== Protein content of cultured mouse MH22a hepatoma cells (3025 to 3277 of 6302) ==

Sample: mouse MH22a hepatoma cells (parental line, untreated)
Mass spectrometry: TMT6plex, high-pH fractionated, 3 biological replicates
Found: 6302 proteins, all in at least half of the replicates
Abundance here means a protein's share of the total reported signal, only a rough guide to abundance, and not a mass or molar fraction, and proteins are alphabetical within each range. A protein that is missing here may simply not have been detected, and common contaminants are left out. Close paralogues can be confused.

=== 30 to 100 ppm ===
Aars2
Abca13
Abi1
Aga
Akap10
Alg11
Alms1
Anapc4
Anapc7
Ank3
Arf4
Arhgap21
Arl14ep
Atad1
Atad5
Atp5mk
Aurka
Bckdha
Bid
Bmp8b
Bri3bp
Brk1
C9orf72
Cadm4
Carnmt1
Ccdc6
Cep290
Chid1
Chmp1a
Chmp7
Ciz1
Cldn6
Clybl
Cnot11
Cog1
Cog3
Cog8
Coil
Crebbp
Crkl
Cxxc1
Dad1
Dbr1
Dcaf1
Dcakd
Dcun1d5
Dennd3
Dhx57
Diaph3
Dicer1
Dtl
Echs1
Eif6
Eng
Eri1
Etv6
Ewsr1
F11r
Fam193a
Fancd2
Fastkd2
Fbxo22
Fbxo38
Foxred1
Fra10ac1
Gga1
Glo1
Gls
Gm340
Gmfb
Gnb1
Gpr107
Grsf1
Gsta4
Guk1
Hagh
Haus1
Hbs1l
Hip1r
Hist2h3b
Hmox2
Hnrnph1
Hsd17b10
Hspa1b
Ing5
Insr
Ipo8
Irf3
Isg20l2
J3KMQ6 (Protein 5730455P16Rik)
Kcnab2
Kctd10
Kdm5b
Keap1
Klc2
Klc4
Kpna1
Kyat3
Lamp1
Ldlr
Lims1
Llgl2
Lpp
Lrch3
Lsm1
Lsm7
Map1lc3b
Map4k4
Mapre2
Mars2
Mcl1
Mcts1
Med16
Melk
Mfap3
Mmp14
Mob1b
Mob2
Mospd2
Mrm3
Mrpl50
Mrpl53
Mtmr1
Mto1
Mtss1
Ncoa2
Ndrg2
Ndufa10
Ndufb11
Ndufb9
Ndufs4
Ndufs7
Ndufs8
Nhsl3
Nipsnap3b
Nisch
Nmt1
Npc2
Nptn
Nsmce2
Nt5dc1
Nudt3
Nup58
Nxn
Oat
Odr4
Pard6b
Parp9
Pcif1
Pcmt1
Pdcd6
Pgam5
Pggt1b
Phkb
Pik3c3
Pml
Polb
Poldip2
Polr2h
Polr3b
Pop5
Ppie
Ppm1a
Ppp1ca
Ppp6r1
Prdx5
Prkci
Prmt9
Prosc
Psap
Psma2
Psma5
Ptar1
Ptdss2
Q91WE4
Rabepk
Rabl3
Rad17
Rala
Rars2
Raver1
Rmdn1
Rnf2
Rnf31
Rps20
Rufy2
S100a11
Sash1
Scrib
Sdad1
Sdf2l1
Sdr39u1
Sec14l1
Sec14l2
Setdb2
Sf3a2
Sfn
Sh3glb2
Sh3pxd2a
Sirt1
Sirt2
Slbp
Slc25a17
Slc25a51
Slc38a10
Smarcb1
Smtn
Smyd2
Snap47
Sntb2
Spg11
Srfbp1
Sugp1
Sun2
Surf4
Syvn1
Taf6
Tapt1
Tes
Thoc6
Thyn1
Timm17b
Tmem168
Tmem41b
Tmem43
Toe1
Tomm40
Tor1aip2
Tpt1
Trappc11
Trappc4
Tsc22d2
Tsc22d4
Tssc4
Ttc39a
Ttc39b
Tubb4b
Ubl4a
Upf3b
Upp1
Usp40
Vamp2
Vars2
Vat1
Vezt
Vps33a
Vps41
Wdr77
Wipi2
Zbtb8os
Zc3h12c
Zdhhc6
Znf592